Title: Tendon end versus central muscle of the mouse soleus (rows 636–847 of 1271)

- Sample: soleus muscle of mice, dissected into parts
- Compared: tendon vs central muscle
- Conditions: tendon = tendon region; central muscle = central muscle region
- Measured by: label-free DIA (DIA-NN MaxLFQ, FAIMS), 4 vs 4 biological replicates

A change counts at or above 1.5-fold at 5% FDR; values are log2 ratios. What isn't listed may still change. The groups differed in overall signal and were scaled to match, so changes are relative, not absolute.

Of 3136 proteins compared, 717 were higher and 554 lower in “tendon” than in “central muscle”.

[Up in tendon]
gene_name	protein	log2_fold_change	q
Rbbp4	Histone-binding protein RBBP4	+2.1	0.005
Asph	Aspartyl/asparaginyl beta-hydroxylase	+2.1	0.007
Itgav	Integrin alpha-V	+2.1	0.01
Afm	Afamin	+2.1	0.02
Serpine2	Glia-derived nexin	+2.1	0.01
Ak2	Adenylate kinase 2, mitochondrial	+2.1	0.02
Trappc3	Trafficking protein particle complex subunit 3	+2.0	0.01
Ero1a	ERO1-like protein alpha	+2.0	0.01
Ahctf1	Protein ELYS	+2.0	0.006
Col5a1	Collagen alpha-1(V) chain	+2.0	0.01
Nfkb1	Nuclear factor NF-kappa-B p105 subunit	+2.0	0.008
Col6a2	Collagen alpha-2(VI) chain	+2.0	0.01
Vat1	Synaptic vesicle membrane protein VAT-1 homolog	+2.0	0.006
Epb41l1	Band 4.1-like protein 1	+2.0	0.04
Myoc	Myocilin	+2.0	0.007
Hsp90b1	Endoplasmin	+2.0	0.005
P01864	Ig gamma-2A chain C region secreted form	+2.0	0.009
Eftud2	116 kDa U5 small nuclear ribonucleoprotein component	+2.0	0.009
Cops6	COP9 signalosome complex subunit 6	+2.0	0.04
Gpx1	Glutathione peroxidase 1	+2.0	0.008
Plin1	Perilipin-1	+2.0	0.01
Bcap31	B-cell receptor-associated protein 31	+2.0	0.01
Stat1	Signal transducer and activator of transcription 1	+2.0	0.04
Gfpt2	Glutamine--fructose-6-phosphate aminotransferase [isomerizing] 2	+2.0	0.02
Aebp1	Adipocyte enhancer-binding protein 1	+2.0	0.01
Itgb5	Integrin beta-5	+2.0	0.04
Arhgef10l	Rho guanine nucleotide exchange factor 10-like protein	+2.0	0.02
Ctsh	Pro-cathepsin H	+2.0	0.02
Tkt	Transketolase	+2.0	0.004
Spta1	Spectrin alpha chain, erythrocytic 1	+2.0	0.008
Arl8a	ADP-ribosylation factor-like protein 8A	+2.0	0.03
Ank1	Ankyrin-1	+2.0	0.02
Hsd17b4	Peroxisomal multifunctional enzyme type 2	+2.0	0.01
Smpdl3a	Cyclic GMP-AMP phosphodiesterase SMPDL3A	+1.9	0.02
Blvrb	Flavin reductase (NADPH)	+1.9	0.009
Txndc5	Thioredoxin domain-containing protein 5	+1.9	0.005
Ddah2	Putative hydrolase DDAH2	+1.9	0.009
Ckb	Creatine kinase B-type	+1.9	0.005
Calr	Calreticulin	+1.9	0.009
Ik	Protein Red	+1.9	0.02
Snx1	Sorting nexin-1	+1.9	0.01
Lipe	Hormone-sensitive lipase	+1.9	0.01
Pygb	Glycogen phosphorylase, brain form	+1.9	0.007
Tnik	Traf2 and NCK-interacting protein kinase	+1.9	0.02
Ces1c	Carboxylesterase 1C	+1.9	0.02
Dock1	Dedicator of cytokinesis protein 1	+1.9	0.05
Pitpnb	Phosphatidylinositol transfer protein beta isoform	+1.9	0.01
Rbp1	Retinol-binding protein 1	+1.9	0.006
Plg	Plasminogen	+1.9	0.005
Serpinc1	Antithrombin-III	+1.9	0.006
Ergic1	Endoplasmic reticulum-Golgi intermediate compartment protein 1	+1.9	0.02
Gusb	Beta-glucuronidase	+1.9	0.02
Ppic	Peptidyl-prolyl cis-trans isomerase C	+1.9	0.009
Niban1	Protein Niban 1	+1.9	0.009
Ap2b1	AP-2 complex subunit beta	+1.9	0.009
Exoc2	Exocyst complex component 2	+1.9	0.05
C8a	Complement component C8 alpha chain	+1.9	0.04
Arrb1	Beta-arrestin-1	+1.9	0.02
Plbd2	Putative phospholipase B-like 2	+1.9	0.02
Rpn1	Dolichyl-diphosphooligosaccharide--protein glycosyltransferase subunit 1	+1.9	0.006
Plp2	Proteolipid protein 2	+1.9	0.02
Ctsz	Cathepsin Z	+1.9	0.008
Mpp1	55 kDa erythrocyte membrane protein	+1.9	0.02
Sntb2	Beta-2-syntrophin	+1.9	0.04
Psmb2	Proteasome subunit beta type-2	+1.9	0.03
Sec22b	Vesicle-trafficking protein SEC22b	+1.9	0.02
Itga7	Integrin alpha-7	+1.8	0.02
Mark2	Serine/threonine-protein kinase MARK2	+1.8	0.02
Ehd1	EH domain-containing protein 1	+1.8	0.006
Prpsap1	Phosphoribosyl pyrophosphate synthase-associated protein 1	+1.8	0.04
Flot2	Flotillin-2	+1.8	0.01
Postn	Periostin	+1.8	0.01
Marcks	Myristoylated alanine-rich C-kinase substrate	+1.8	0.01
Vars1	Valine--tRNA ligase	+1.8	0.02
Itgb1	Integrin beta-1	+1.8	0.007
Dpep1	Dipeptidase 1	+1.8	0.04
Prpf6	Pre-mRNA-processing factor 6	+1.8	0.04
Pnp	Purine nucleoside phosphorylase	+1.8	0.01
Gba1	Lysosomal acid glucosylceramidase	+1.8	0.03
Dhrs7	Dehydrogenase/reductase SDR family member 7	+1.8	0.01
Snap23	Synaptosomal-associated protein 23	+1.8	0.02
Thrap3	Thyroid hormone receptor-associated protein 3	+1.8	0.02
Serpina3k	Serine protease inhibitor A3K	+1.8	0.006
Lmna	Prelamin-A/C	+1.8	0.008
Srsf6	Serine/arginine-rich splicing factor 6	+1.8	0.02
Stx7	Syntaxin-7	+1.8	0.02
Rack1	Small ribosomal subunit protein RACK1	+1.8	0.009
Slc25a5	ADP/ATP translocase 2	+1.8	0.005
Mug1	Murinoglobulin-1	+1.8	0.008
Aldh1l1	Cytosolic 10-formyltetrahydrofolate dehydrogenase	+1.8	0.008
Rtn3	Reticulon-3	+1.8	0.04
Hacl1	2-hydroxyacyl-CoA lyase 1	+1.8	0.03
Hdgfl3	Hepatoma-derived growth factor-related protein 3	+1.8	0.009
Dab2	Disabled homolog 2	+1.7	0.006
Mcam	Cell surface glycoprotein MUC18	+1.7	0.03
Lman2	Vesicular integral-membrane protein VIP36	+1.7	0.006
Sf3a2	Splicing factor 3A subunit 2	+1.7	0.04
Fkbp9	Peptidyl-prolyl cis-trans isomerase FKBP9	+1.7	0.02
Coro1b	Coronin-1B	+1.7	0.01
Cyb5r3	NADH-cytochrome b5 reductase 3	+1.7	0.007
M6pr	Cation-dependent mannose-6-phosphate receptor	+1.7	0.02
Lum	Lumican	+1.7	0.02
Serpinf2	Alpha-2-antiplasmin	+1.7	0.02
Akap12	A-kinase anchor protein 12	+1.7	0.008
H6pd	GDH/6PGL endoplasmic bifunctional protein	+1.7	0.05
Ambp	Protein AMBP	+1.7	0.03

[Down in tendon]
gene	name	log2_fold_change	q
Chd2	Chromodomain-helicase-DNA-binding protein 2	-1.7	0.03
Ybx3	Y-box-binding protein 3	-1.6	0.01
Acadl	Long-chain specific acyl-CoA dehydrogenase, mitochondrial	-1.6	0.01
Etfa	Electron transfer flavoprotein subunit alpha, mitochondrial	-1.6	0.007
Mylk2	Myosin light chain kinase 2, skeletal/cardiac muscle	-1.6	0.01
Pafah1b1	Platelet-activating factor acetylhydrolase IB subunit beta	-1.6	0.02
Ndufa9	NADH dehydrogenase [ubiquinone] 1 alpha subcomplex subunit 9, mitochondrial	-1.6	0.02
Ssbp1	Single-stranded DNA-binding protein, mitochondrial	-1.6	0.02
Igbp1	Immunoglobulin-binding protein 1	-1.6	0.03
Kgd4	Alpha-ketoglutarate dehydrogenase component 4	-1.6	0.02
Rad23a	UV excision repair protein RAD23 homolog A	-1.6	0.01
Impa1	Inositol monophosphatase 1	-1.6	0.01
Ndufa4	Cytochrome c oxidase subunit NDUFA4	-1.6	0.009
Ptpn11	Tyrosine-protein phosphatase non-receptor type 11	-1.6	0.03
Casq2	Calsequestrin-2	-1.6	0.02
Rnf123	E3 ubiquitin-protein ligase RNF123	-1.6	0.01
Bola1	BolA-like protein 1	-1.6	0.02
Pelo	Protein pelota homolog	-1.6	0.04
Crat	Carnitine O-acetyltransferase	-1.6	0.01
Akr1b1	Aldo-keto reductase family 1 member B1	-1.6	0.01
Ube2v1	Ubiquitin-conjugating enzyme E2 variant 1	-1.6	0.01
Uqcrq	Cytochrome b-c1 complex subunit 8	-1.6	0.02
Nisch	Nischarin	-1.6	0.03
Myl3	Myosin light chain 3	-1.6	0.04
Synpo2l	Synaptopodin 2-like protein	-1.6	0.01
Ndufb8	NADH dehydrogenase [ubiquinone] 1 beta subcomplex subunit 8, mitochondrial	-1.6	0.01
Park7	Parkinson disease protein 7 homolog	-1.6	0.01
Atp5pd	ATP synthase peripheral stalk subunit d, mitochondrial	-1.6	0.007
Ptrhd1	Putative peptidyl-tRNA hydrolase PTRHD1	-1.6	0.01
Dnajc19	Mitochondrial import inner membrane translocase subunit TIM14	-1.6	0.009
Bnip3	BCL2/adenovirus E1B 19 kDa protein-interacting protein 3	-1.6	0.01
Mrpl24	Large ribosomal subunit protein uL24m	-1.6	0.02
Pdha1	Pyruvate dehydrogenase E1 component subunit alpha, somatic form, mitochondrial	-1.6	0.01
Nipsnap2	Protein NipSnap homolog 2	-1.6	0.02
Pam16	Mitochondrial import inner membrane translocase subunit TIM16	-1.6	0.02
Dlat	Dihydrolipoyllysine-residue acetyltransferase component of pyruvate dehydrogenase complex, mitochondrial	-1.6	0.009
Vdac1	Non-selective voltage-gated ion channel VDAC1	-1.6	0.01
Hnrnpdl	Heterogeneous nuclear ribonucleoprotein D-like	-1.6	0.02
Coa7	Cytochrome c oxidase assembly factor 7	-1.6	0.009
Rmdn1	Regulator of microtubule dynamics protein 1	-1.6	0.03
Ndufb11	NADH dehydrogenase [ubiquinone] 1 beta subcomplex subunit 11, mitochondrial	-1.6	0.007
Mrpl58	Large ribosomal subunit protein mL62	-1.6	0.04
Bag3	BAG family molecular chaperone regulator 3	-1.6	0.02
Rpl15	Large ribosomal subunit protein eL15	-1.6	0.01
Rpl23	Large ribosomal subunit protein uL14	-1.6	0.02
Fau	Ubiquitin-like FUBI-ribosomal protein eS30 fusion protein	-1.5	0.01
Dnaja4	DnaJ homolog subfamily A member 4	-1.5	0.02
Lias	Lipoyl synthase, mitochondrial	-1.5	0.02
Inpp4b	Type II inositol 3,4-bisphosphate 4-phosphatase	-1.5	0.02
Tmod1	Tropomodulin-1	-1.5	0.02
Prkab2	5'-AMP-activated protein kinase subunit beta-2	-1.5	0.02
Etfdh	Electron transfer flavoprotein-ubiquinone oxidoreductase, mitochondrial	-1.5	0.01
Fxyd1	Phospholemman	-1.5	0.02
Ufc1	Ubiquitin-fold modifier-conjugating enzyme 1	-1.5	0.02
Cmpk1	UMP-CMP kinase	-1.5	0.009
Mrpl19	Large ribosomal subunit protein bL19m	-1.5	0.04
Mix23	Protein MIX23	-1.5	0.01
Ckmt2	Creatine kinase S-type, mitochondrial	-1.5	0.03
Tbc1d4	TBC1 domain family member 4	-1.5	0.04
Ccdc25	Coiled-coil domain-containing protein 25	-1.5	0.02
Cobl	Protein cordon-bleu	-1.5	0.03
Myom1	Myomesin-1	-1.5	0.02
Dnajc7	DnaJ homolog subfamily C member 7	-1.5	0.03
Cox4i1	Cytochrome c oxidase subunit 4 isoform 1, mitochondrial	-1.5	0.01
Cap2	Adenylyl cyclase-associated protein 2	-1.5	0.03
Serbp1	SERPINE1 mRNA-binding protein 1	-1.5	0.01
Glrx3	Glutaredoxin-3	-1.5	0.009
Aup1	Lipid droplet-regulating VLDL assembly factor AUP1	-1.5	0.03
Ak1	Adenylate kinase isoenzyme 1	-1.5	0.01
Cfl2	Cofilin-2	-1.5	0.03
Ndrg2	Protein NDRG2	-1.5	0.02
Ddt	D-dopachrome decarboxylase	-1.5	0.02
Rpl38	Large ribosomal subunit protein eL38	-1.5	0.02
Dnaja3	DnaJ homolog subfamily A member 3, mitochondrial	-1.5	0.01
Hagh	Hydroxyacylglutathione hydrolase, mitochondrial	-1.5	0.01
Ppp1r12b	Protein phosphatase 1 regulatory subunit 12B	-1.5	0.009
Btf3l4	Transcription factor BTF3 homolog 4	-1.5	0.01
Gfer	FAD-linked sulfhydryl oxidase ALR	-1.5	0.04
Mtm1	Myotubularin	-1.5	0.04
Npepl1	Probable aminopeptidase NPEPL1	-1.5	0.03
Fbxo40	F-box only protein 40	-1.5	0.02
Dmac2l	ATP synthase subunit s, mitochondrial	-1.5	0.01
Supv3l1	ATP-dependent RNA helicase SUPV3L1, mitochondrial	-1.5	0.03
Lactb2	Endoribonuclease LACTB2	-1.5	0.009
Gys1	Glycogen [starch] synthase, muscle	-1.5	0.02
Armt1	Damage-control phosphatase ARMT1	-1.5	0.03
Pdhb	Pyruvate dehydrogenase E1 component subunit beta, mitochondrial	-1.5	0.01
Hars1	Histidine--tRNA ligase, cytoplasmic	-1.5	0.01
Pin1	Peptidyl-prolyl cis-trans isomerase NIMA-interacting 1	-1.5	0.04
Acacb	Acetyl-CoA carboxylase 2	-1.5	0.01
Perm1	PGC-1 and ERR-induced regulator in muscle protein 1	-1.5	0.03
Clpb	Mitochondrial disaggregase	-1.5	0.01
Pdcd5	Programmed cell death protein 5	-1.5	0.02
Rpl4	Large ribosomal subunit protein uL4	-1.4	0.02
Diaph1	Protein diaphanous homolog 1	-1.4	0.009
Ndufc2	NADH dehydrogenase [ubiquinone] 1 subunit C2	-1.4	0.02
Cox6a2	Cytochrome c oxidase subunit 6A2, mitochondrial	-1.4	0.02
Yars2	Tyrosine--tRNA ligase, mitochondrial	-1.4	0.02
Tpm2	Tropomyosin beta chain	-1.4	0.01
Tnnt3	Troponin T, fast skeletal muscle	-1.4	0.01
Pdhx	Pyruvate dehydrogenase protein X component, mitochondrial	-1.4	0.02
Acaa2	3-ketoacyl-CoA thiolase, mitochondrial	-1.4	0.02
Abhd11	sn-1-specific diacylglycerol lipase ABHD11	-1.4	0.03
Ubxn1	UBX domain-containing protein 1	-1.4	0.03
Tomm20	Mitochondrial import receptor subunit TOM20 homolog	-1.4	0.01
Nqo2	Ribosyldihydronicotinamide dehydrogenase [quinone]	-1.4	0.01